POLA2 – DNA polymerase alpha 2, EMBRYO DEFECTIVE 2814 in Arabidopsis thaliana [AT1G67630.1]

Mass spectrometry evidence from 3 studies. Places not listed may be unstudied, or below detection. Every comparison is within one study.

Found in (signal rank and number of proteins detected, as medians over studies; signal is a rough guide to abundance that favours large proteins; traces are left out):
- root | #2800 of 4800 (1 study)
- seedling | #3600 of 5800 (1 study)

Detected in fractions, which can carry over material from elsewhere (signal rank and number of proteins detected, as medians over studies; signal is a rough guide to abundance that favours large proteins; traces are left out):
- cell suspension culture, soluble fraction | #830 of 6000 (1 study)